Danio rerio ptgr1, 15-oxoprostaglandin 13-reductase [F1QVB1]

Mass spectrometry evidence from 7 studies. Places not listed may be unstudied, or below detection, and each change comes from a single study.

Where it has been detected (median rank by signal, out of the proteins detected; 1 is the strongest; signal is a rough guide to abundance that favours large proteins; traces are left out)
• eye — rank 260 of 2700 (1 study)
• endothelial cells — rank 390 of 2000 (1 study)
• embryo — rank 860 of 7700 (1 study)
• larva — rank 800 of 6000 (1 study)
• heart atrium — rank 360 of 830 (1 study)
• atrium — rank 1000 of 5300 (1 study)
• ventricle — rank 1100 of 5000 (1 study)
• larval trunk — rank 1300 of 5700 (1 study)